**Caenorhabditis elegans CELE_T10G3.3 – Abnormal cell migration protein 18-like fibronectin type I domain-containing protein**

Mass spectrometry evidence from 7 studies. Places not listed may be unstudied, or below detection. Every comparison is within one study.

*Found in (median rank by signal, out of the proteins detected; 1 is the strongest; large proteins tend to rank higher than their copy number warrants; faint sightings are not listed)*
• whole organism; rank 1700 of 5100 (3 studies, 390 to 3000)
• whole body; rank 2800 of 5100 (3 studies, 2700 to 2900)
• young adult; rank 3500 of 5400 (1 study)

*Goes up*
• day 5 vs day 1 of adulthood, wild type — whole adult C. elegans worms — 2.1x (n=4)
• daf-2(e1370) vs wild type, both at day 15 of adulthood — whole adult C. elegans worms — 1.9x (n=4)

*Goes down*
• UV-B (60 mJ/cm2, 6 h) vs mock treatment — whole L1 larvae of Caenorhabditis elegans (wild type N2) — 2.1x (n=5)
• UV-B (60 mJ/cm2, 6 h) vs mock treatment — whole L1 larvae of Caenorhabditis elegans lin-52(n771) mutants — 1.9x (n=5)
• rpn-6 RNAi vs empty vector RNAi — whole day 5 adult Caenorhabditis elegans worms — 1.7x (n=3)